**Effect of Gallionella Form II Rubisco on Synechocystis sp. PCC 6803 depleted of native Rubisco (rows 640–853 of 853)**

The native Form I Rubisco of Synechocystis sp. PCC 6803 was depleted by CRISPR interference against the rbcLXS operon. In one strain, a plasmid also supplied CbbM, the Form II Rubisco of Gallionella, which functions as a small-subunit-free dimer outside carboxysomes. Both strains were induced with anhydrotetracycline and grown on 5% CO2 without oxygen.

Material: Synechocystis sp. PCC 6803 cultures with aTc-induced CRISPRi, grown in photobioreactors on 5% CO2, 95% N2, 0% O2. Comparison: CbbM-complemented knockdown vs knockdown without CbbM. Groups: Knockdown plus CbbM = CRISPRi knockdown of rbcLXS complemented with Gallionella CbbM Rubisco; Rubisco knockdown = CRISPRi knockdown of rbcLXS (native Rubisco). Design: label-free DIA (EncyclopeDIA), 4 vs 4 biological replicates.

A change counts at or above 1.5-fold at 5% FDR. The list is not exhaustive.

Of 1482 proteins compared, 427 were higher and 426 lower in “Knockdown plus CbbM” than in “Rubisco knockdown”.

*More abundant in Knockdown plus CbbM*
Gene name,Protein,Factor,Same direction in,q
prlC,oligopeptidase A,1.9x,4/4,0.001
cpcT,Chromophore lyase CpcT/CpeT,1.9x,4/4,0.008
slr0990,Slr0990 protein,1.9x,4/4,0.0006
glmS,Glutamine--fructose-6-phosphate aminotransferase [isomerizing],1.9x,4/4,0.002
gatB,Aspartyl/glutamyl-tRNA(Asn/Gln) amidotransferase subunit B,1.9x,4/4,0.0006
slr1852,Slr1852 protein,1.9x,4/4,0.002
sll1305,Sll1305 protein,1.9x,4/4,0.0006
acsA,Acetyl-coenzyme A synthetase,1.9x,4/4,0.006
sll0175,Putative ORF1,1.9x,4/4,0.03
sll0497,Sll0497 protein,1.9x,4/4,0.006
ccmA,Carboxysome formation protein,1.9x,4/4,0.003
nplT,Neopullulanase,1.9x,4/4,0.03
slr1322,Metalloprotease slr1322,1.9x,4/4,0.005
cysC,Probable adenylyl-sulfate kinase,1.9x,4/4,0.004
gltX,Glutamate--tRNA ligase,1.9x,4/4,0.0007
pyrG,CTP synthase,1.9x,4/4,0.0006
slr1932,Slr1932 protein,1.9x,4/4,0.03
msrA2,Peptide methionine sulfoxide reductase MsrA 2,1.9x,4/4,0.02
clpP2,ATP-dependent Clp protease proteolytic subunit 2,1.9x,4/4,0.007
pdhB,Pyruvate dehydrogenase E1 beta subunit,1.9x,4/4,0.0004
rpsI,Small ribosomal subunit protein uS9,1.9x,4/4,0.004
slr1534,Putative carboxypeptidase slr1534,1.8x,4/4,0.003
gst,Glutathione S-transferase,1.8x,4/4,0.007
slr0708,Slr0708 protein,1.8x,4/4,0.008
sll1775,Sll1775 protein,1.8x,4/4,0.002
rplB,Large ribosomal subunit protein uL2,1.8x,4/4,0.005
slr2004,Slr2004 protein,1.8x,4/4,0.02
slr1573,Purine nucleoside phosphorylase slr1573,1.8x,4/4,0.001
psaF,Photosystem I reaction center subunit III,1.8x,4/4,0.002
fumC,Fumarate hydratase class II,1.8x,4/4,0.003
gdh,Glucose dehydrogenase,1.8x,4/4,0.004
sigA,RNA polymerase sigma factor SigA,1.8x,4/4,0.01
slr0918,Methionine aminopeptidase A,1.8x,4/4,0.004
cugP,UTP--glucose-1-phosphate uridylyltransferase,1.8x,4/4,0.01
slr0280,Slr0280 protein,1.8x,4/4,0.02
rplM,Large ribosomal subunit protein uL13,1.8x,4/4,0.005
rplN,Large ribosomal subunit protein uL14,1.8x,4/4,0.003
slr1438,Slr1438 protein,1.8x,4/4,0.0005
fabD,Malonyl CoA-acyl carrier protein transacylase,1.8x,4/4,0.001
erg6,Delta(24)-sterol C-methyltransferase,1.8x,4/4,0.03
slr1780,Ycf54-like protein,1.8x,4/4,0.0006
slr1821,Putative zinc metalloprotease slr1821,1.8x,4/4,0.02
sll1830,Sll1830 protein,1.8x,4/4,0.002
ubiX,Flavin prenyltransferase UbiX,1.8x,4/4,0.006
cpcE,Phycocyanobilin lyase subunit alpha,1.8x,4/4,0.007
spoIID,Sporulation protein SpoIID,1.8x,4/4,0.0007
acsF1,Magnesium-protoporphyrin IX monomethyl ester [oxidative] cyclase 1,1.8x,4/4,0.002
argB,Acetylglutamate kinase,1.7x,4/4,0.006
slr2048,Slr2048 protein,1.7x,4/4,0.005
hisS,Histidine--tRNA ligase,1.7x,4/4,0.01
rplI,Large ribosomal subunit protein bL9,1.7x,4/4,0.006
sll1315,Sll1315 protein,1.7x,4/4,0.007
tpiA,Triosephosphate isomerase,1.7x,4/4,0.02
rfbG,"CDP-glucose-4,6-dehydratase",1.7x,4/4,0.008
bioU,(S)-8-amino-7-oxononanoate synthase BioU,1.7x,4/4,0.005
ispH,4-hydroxy-3-methylbut-2-enyl diphosphate reductase,1.7x,4/4,0.005
dxs,1-deoxy-D-xylulose-5-phosphate synthase,1.7x,4/4,0.003
argZ,Bifunctional arginine dihydrolase/ornithine cyclodeaminase ArgZ,1.7x,4/4,0.01
rpoA,DNA-directed RNA polymerase subunit alpha,1.7x,4/4,0.001
ssl2667,NifU protein,1.7x,4/4,0.02
rplV,Large ribosomal subunit protein uL22,1.7x,4/4,0.03
slr0605,Slr0605 protein,1.7x,4/4,0.007
slr0825,Slr0825 protein,1.7x,4/4,0.005
slr0942,Aldo/keto reductase slr0942,1.7x,4/4,0.003
cpcL,Photosystem I-associated linker protein CpcL,1.7x,4/4,0.02
apcD,Allophycocyanin subunit alpha-B,1.7x,4/4,0.003
slr0677,Putative biopolymer transport protein ExbB-like 2,1.7x,4/4,0.02
ycf4,Photosystem I assembly protein Ycf4,1.7x,4/4,0.005
rps1b,Small ribosomal subunit protein bS1B,1.7x,4/4,0.003
cpcA,C-phycocyanin alpha subunit,1.7x,4/4,0.004
ispF,"2-C-methyl-D-erythritol 2,4-cyclodiphosphate synthase",1.7x,4/4,0.003
slr0384,Slr0384 protein,1.7x,4/4,0.02
sll1491,Uncharacterized WD repeat-containing protein sll1491,1.7x,4/4,0.02
slr1616,Slr1616 protein,1.7x,4/4,0.01
rplO,Large ribosomal subunit protein uL15,1.6x,4/4,0.008
pgk,Phosphoglycerate kinase,1.6x,4/4,0.01
sll5075,Sll5075 protein,1.6x,4/4,0.05
sqdB,Sulfolipid biosynthesis protein SqdB,1.6x,4/4,0.04
cpcS2,Chromophore lyase CpcS/CpeS 2,1.6x,4/4,0.004
gad,Glutamate decarboxylase,1.6x,4/4,0.007
sll0576,HrEpiB,1.6x,4/4,0.001
sll0828,Putative amidase,1.6x,4/4,0.005
sll1004,Sll1004 protein,1.6x,4/4,0.01
ilvB,Acetolactate synthase,1.6x,4/4,0.005
rplF,Large ribosomal subunit protein uL6,1.6x,4/4,0.02
fbp,"Fructose-1,6-bisphosphatase class 1",1.6x,4/4,0.01
sll1289,Sll1289 protein,1.6x,4/4,0.02
pheT,Phenylalanine--tRNA ligase beta subunit,1.6x,4/4,0.003
guaB,IMP dehydrogenase subunit,1.6x,4/4,0.01
hemC,Porphobilinogen deaminase,1.6x,4/4,0.006
sll0524,Sll0524 protein,1.6x,4/4,0.04
rpoD,RNA polymerase sigma factor,1.6x,4/4,0.009
sll0854,Sll0854 protein,1.6x,4/4,0.03
sll0783,Sll0783 protein,1.6x,4/4,0.04
pyrC',Probable dihydroorotase-like protein,1.6x,4/4,0.008
folE,GTP cyclohydrolase 1,1.6x,4/4,0.007
secD,Protein translocase subunit SecD,1.5x,4/4,0.004
slr1735,ABC transporter,1.5x,4/4,0.006
rpiA,Ribose-5-phosphate isomerase A,1.5x,4/4,0.008
rfbD,"GDP-mannose 4,6-dehydratase",1.5x,4/4,0.008
slr1161,Slr1161 protein,1.5x,4/4,0.003
slr1410,Uncharacterized WD repeat-containing protein slr1410,1.5x,4/4,0.01
proC,Pyrroline-5-carboxylate reductase,1.5x,4/4,0.05
dapB,4-hydroxy-tetrahydrodipicolinate reductase,1.5x,4/4,0.02
ffh,Signal recognition particle protein,1.5x,4/4,0.004

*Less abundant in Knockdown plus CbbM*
Gene,Protein,Factor,Same direction in,q
sll0422,Isoaspartyl peptidase/L-asparaginase,1.9x,4/4,0.003
argS,Arginine--tRNA ligase,1.9x,4/4,0.008
sll0614,Sll0614 protein,1.9x,4/4,0.008
slr1861,Slr1861 protein,1.9x,4/4,0.02
slr0709,RutC family protein slr0709,1.9x,4/4,0.02
slr1273,Slr1273 protein,1.9x,4/4,0.007
sll0293,Sll0293 protein,1.9x,4/4,0.002
slr0322,histidine kinase,1.9x,4/4,0.005
sll1483,Protein sll1483,1.9x,4/4,0.02
slr1794,Slr1794 protein,1.9x,4/4,0.0003
slr0192,Slr0192 protein,1.9x,4/4,0.02
slr0654,Slr0654 protein,1.9x,4/4,0.02
ssl2874,Putative regulatory protein ssl2874,1.9x,4/4,0.02
slr1194,Slr1194 protein,1.9x,4/4,0.0007
slr0001,Slr0001 protein,1.9x,4/4,0.002
atpF2,ATP synthase subunit b',1.9x,4/4,0.009
sll5034,Sll5034 protein,1.9x,4/4,0.004
sll0749,Sll0749 protein,1.9x,4/4,0.04
ssr1853,Ssr1853 protein,1.9x,4/4,0.01
slr1338,Slr1338 protein,1.9x,4/4,0.004
slr1576,Slr1576 protein,1.9x,4/4,0.002
sll0944,Uncharacterized protein sll0944,1.9x,4/4,0.004
sll1979,Sll1979 protein,1.9x,4/4,0.02
slr0650,Slr0650 protein,1.9x,4/4,0.02
sll0172,Sll0172 protein,1.8x,4/4,0.001
lpxB,Lipid-A-disaccharide synthase,1.8x,4/4,0.004
P72798,,1.8x,4/4,0.01
psbV,Photosystem II extrinsic protein V,1.8x,4/4,0.003
slr1406,Slr1406 protein,1.8x,4/4,0.006
ssr2061,Probable glutaredoxin ssr2061,1.8x,4/4,0.002
flpA,Protein FLAP1 homolog A,1.8x,4/4,0.001
slr1970,Slr1970 protein,1.8x,4/4,0.009
slr0111,Slr0111 protein,1.8x,4/4,0.007
ychF,Ribosome-binding ATPase YchF,1.8x,4/4,0.0009
pstS,Phosphate-binding protein,1.8x,4/4,0.008
sll0141,Sll0141 protein,1.8x,4/4,0.03
trxA,Thioredoxin,1.8x,4/4,0.004
nusA,Transcription termination/antitermination protein NusA,1.8x,4/4,0.0009
slr0075,Probable ATP-dependent transporter slr0075,1.8x,4/4,0.02
sll0997,Probable thylakoid lumen protein sll0997,1.8x,4/4,0.007
psbO,Photosystem II extrinsic protein O,1.8x,4/4,0.005
sll5079,Sll5079 protein,1.8x,4/4,0.02
upp,Uracil phosphoribosyltransferase,1.8x,4/4,0.006
lepA,Elongation factor 4,1.8x,4/4,0.006
sll1784,Sll1784 protein,1.8x,4/4,0.004
clpP3,Probable ATP-dependent Clp protease proteolytic subunit 3,1.8x,4/4,0.002
slr2005,Slr2005 protein,1.8x,4/4,0.0006
slr0208,peptidylprolyl isomerase,1.8x,4/4,0.02
slr1196,Slr1196 protein,1.8x,4/4,0.004
slr1717,Uncharacterized protein slr1717,1.8x,4/4,0.03
sll1886,Sll1886 protein,1.8x,4/4,0.004
slr1301,Slr1301 protein,1.8x,4/4,0.001
slr1160,Slr1160 protein,1.7x,4/4,0.007
folD,Bifunctional protein FolD,1.7x,4/4,0.04
phb,Prohibitin,1.7x,4/4,0.003
infB,Translation initiation factor IF-2,1.7x,4/4,0.006
slr1763,Slr1763 protein,1.7x,4/4,0.003
ycf48,Photosystem II assembly lipoprotein Ycf48,1.7x,4/4,0.004
ccmM,Carboxysome assembly protein CcmM,1.7x,4/4,0.001
glyS,Glycine--tRNA ligase beta subunit,1.7x,4/4,0.004
sll1762,Sll1762 protein,1.7x,4/4,0.003
ssl5113,Uncharacterized protein,1.7x,4/4,0.006
thf1,Protein Thf1,1.7x,4/4,0.03
bipA,Large ribosomal subunit assembly factor BipA,1.7x,4/4,0.002
sll0051,Sll0051 protein,1.7x,4/4,0.001
clpC,ATP-dependent Clp protease regulatory subunit,1.7x,4/4,0.001
ftsH2,ATP-dependent zinc metalloprotease FtsH 2,1.7x,4/4,0.009
slr1128,Uncharacterized protein slr1128,1.7x,4/4,0.009
clpR,Putative ATP-dependent Clp protease proteolytic subunit-like,1.7x,4/4,0.003
ligA,DNA ligase,1.7x,4/4,0.004
vipp1,Membrane-associated protein Vipp1,1.7x,4/4,0.003
sll2002,Sll2002 protein,1.7x,4/4,0.01
gcvT,Aminomethyltransferase,1.7x,4/4,0.003
gspE,General secretion pathway protein E,1.7x,4/4,0.005
ndhJ,NAD(P)H-quinone oxidoreductase subunit J,1.7x,4/4,0.01
ssl2296,Putative pterin-4-alpha-carbinolamine dehydratase,1.7x,4/4,0.005
slr1732,Slr1732 protein,1.7x,4/4,0.03
isiB,Flavodoxin,1.7x,4/4,0.02
txlA,Thiol:disulfide interchange protein TxlA homolog,1.6x,4/4,0.02
topA,DNA topoisomerase 1,1.6x,4/4,0.005
ssl2420,Ssl2420 protein,1.6x,4/4,0.04
sll0837,Sll0837 protein,1.6x,4/4,0.005
slr6012,Slr6012 protein,1.6x,4/4,0.005
sll1033,Sll1033 protein,1.6x,4/4,0.004
sll1654,Universal stress protein Sll1654,1.6x,4/4,0.004
sll1663,Sll1663 protein,1.6x,4/4,0.02
psaD,Photosystem I reaction center subunit II,1.6x,4/4,0.04
ssl2781,Ssl2781 protein,1.6x,4/4,0.05
sll0272,Sll0272 protein,1.6x,4/4,0.008
sll0359,Sll0359 protein,1.6x,4/4,0.02
dnaN,Beta sliding clamp,1.6x,4/4,0.008
slr0073,Sensory transduction histidine kinase,1.6x,4/4,0.005
slr1963,Orange carotenoid-binding protein,1.6x,4/4,0.003
mrp,Iron-sulfur cluster carrier protein,1.6x,4/4,0.006
sll1142,Sll1142 protein,1.6x,4/4,0.03
ssb,Single-stranded DNA-binding protein 1,1.6x,4/4,0.01
slr2105,Slr2105 protein,1.6x,4/4,0.02
slr1506,Slr1506 protein,1.6x,4/4,0.004
slr0244,Slr0244 protein,1.6x,4/4,0.01
slr1853,Slr1853 protein,1.6x,4/4,0.01
ssr1600,Ssr1600 protein,1.6x,4/4,0.04
prs,Ribose-phosphate pyrophosphokinase,1.6x,4/4,0.03
slr1949,Thylakoid membrane protein slr1949,1.5x,4/4,0.03
clpB2,Chaperone protein ClpB 2,1.5x,4/4,0.007
sll1961,Sll1961 protein,1.5x,4/4,0.007
ndhK1,NAD(P)H-quinone oxidoreductase subunit K 1,1.5x,4/4,0.04
gpx1,Hydroperoxy fatty acid reductase gpx1,1.5x,4/4,0.006
kaiB1,Circadian clock oscillator protein KaiB1,1.5x,4/4,0.005
slr1409,WD repeat-containing protein slr1409,1.5x,4/4,0.009